Title: Mus musculus Hpse (Heparanase)

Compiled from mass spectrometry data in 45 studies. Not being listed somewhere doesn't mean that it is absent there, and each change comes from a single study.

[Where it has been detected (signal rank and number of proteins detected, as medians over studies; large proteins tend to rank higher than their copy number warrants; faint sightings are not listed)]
• bone marrow-derived macrophages: no. 1400 of 5600 (10 studies, middle half 1100 to 2300)
• AML cells: no. 1400 of 5600 (1 study)
• MIN6 cells: no. 2000 of 8300 (1 study)
• preosteoclasts: no. 1700 of 5600 (1 study)
• IMG microglial cells: no. 2400 of 7700 (2 studies, 2000 to 2700)
• bone marrow monocytes: no. 1700 of 4100 (1 study)
• Hoxb8-derived macrophages: no. 2000 of 5100 (2 studies, 1400 to 2500)
• RAW264.7 cells: no. 1500 of 2800 (1 study)
• intestinal crypts: no. 2100 of 4100 (1 study)
• cancer-associated fibroblasts: no. 2600 of 5500 (1 study)
• splenic red pulp macrophages: no. 3100 of 6400 (1 study)
• lung tumor: no. 3000 of 5500 (1 study)
• B cells: no. 3600 of 7500 (1 study)
• liver sinusoidal endothelial cells: no. 3600 of 6500 (1 study)
• colon: no. 4400 of 8200 (2 studies, 3200 to 5500)
• T cells: no. 4500 of 7400 (1 study)
• spleen: no. 4800 of 8300 (3 studies, 4600 to 5200)
• colon epithelium (Mus musculus with Citrobacter rodentium): no. 4400 of 6300 (1 study)
• colon epithelial cells: no. 4700 of 6800 (1 study)
• embryonic fibroblasts: no. 5400 of 8800 (1 study)

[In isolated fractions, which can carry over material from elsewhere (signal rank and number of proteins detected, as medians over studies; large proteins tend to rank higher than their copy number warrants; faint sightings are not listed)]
• bone marrow, membranes: no. 1100 of 8900 (1 study)
• bone marrow-derived macrophages, phagosomes: no. 510 of 2100 (1 study)

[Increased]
• anti-CD40 + IL-4 (40 h) vs naive [B cells purified from lymph nodes of adult C57BL/6 mice]: quantified only in CD40 + IL-4 (n=3)
• GATA-2 -77 enhancer mutant vs wild type [FACS-sorted blood progenitor cells from mice]: 7-fold (n=3)
• Compound 27 Elovl1 inhibitor (5 days) vs vehicle [cytoplasmic fraction of bone marrow cells from INR leukemic mice co-cultured with bone marrow endothelial cells]: 1.9-fold (n=3)
• Kdm5b knockout pool vs wild type [immortalized adult-derived mouse microglial (IMG) cells]: 1.7-fold (n=3)
• Kdm5b knockout pool vs wild type, both with 50 mM ethanol for 24 h [immortalized adult-derived mouse microglial (IMG) cells]: 1.5-fold (n=3)
• treadmill exercise training vs sedentary, both on a high-fat diet [liver of mice]: 1.8-fold (n=8)
• poly(I:C) (10 µg/ml, 24 h) vs untrained [macrophages differentiated in culture from mouse Hoxb8 progenitors with M-CSF]: 1.6-fold (n=4)
• imiquimod with vehicle gel vs vehicle gel only [back skin of adult mice]: 1.8-fold (n=6)

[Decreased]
• Usp30 knockout vs wild type, IL-2 maintained [in vitro activated cytotoxic T lymphocytes from mouse, maintained in IL-2]: 2.1-fold (n=4)
• Usp30 knockout vs wild type, both restimulated with anti-CD3 for 4.5 h plus cycloheximide [in vitro activated cytotoxic T lymphocytes from mouse, maintained in IL-2]: 3.7-fold (n=4)
• CCDC134 knockout vs control sgRen [Hoxb8-immortalized myeloid progenitors from C57BL/6 mice differentiated into macrophages in culture]: 1.6-fold (n=4)
• interleukin-4 (24 h) vs untreated, in wild type cells [immortalized adult-derived mouse microglial (IMG) cells]: 1.7-fold (n=3)
• LPS (24 h) vs untreated, in wild type cells [immortalized adult-derived mouse microglial (IMG) cells]: 3-fold (n=3)
• LPS (24 h) vs untreated, in Kdm5b knockout cells [immortalized adult-derived mouse microglial (IMG) cells]: 3.5-fold (n=3)
• high-fat diet vs normal chow diet [liver of mice]: 2.2-fold (n=8)
• Ndufs4 knockout vs non-targeting control [allograft tumors of mouse melanoma cells grown in C57BL/6 mice]: 2.5-fold (n=4)
• Tmed6 knockdown vs control [mouse MIN6 pancreatic beta-cells]: 1.5-fold (n=4)
• monocytic MDSC vs TAM [purified monocytic myeloid-derived suppressor cells differentiated ex vivo from bone marrow of C57BL/6 mice vs ex vivo differentiated bone marrow-derived myeloid cells of C57BL/6 mice cultured in B16F0-MCSF conditioned medium]: 5-fold (n=3)
• 24 h 2D culture of primary hepatocytes vs whole liver [primary hepatocytes isolated from liver of adult male C57BL/6NTac mice and 2D-cultured vs liver of adult male C57BL/6NTac mice]: 2.3-fold (n=8)

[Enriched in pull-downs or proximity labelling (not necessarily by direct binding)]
• LysoTag lysosome IP vs mock IP, wild-type VPS35 [anti-HA pull-downs from immortalized mouse embryonic fibroblasts]: quantified only in WT lysosome IP (n=6)
• LysoTag lysosome IP vs mock IP, VPS35 D620N [anti-HA pull-downs from immortalized mouse embryonic fibroblasts]: quantified only in D620N lysosome IP (n=6)
• LysoTag lysosome IP vs mock IP [anti-HA pull-downs from homozygous VPS35 D620N knock-in mouse embryonic fibroblasts]: quantified only in DMSO lysosome IP (n=6)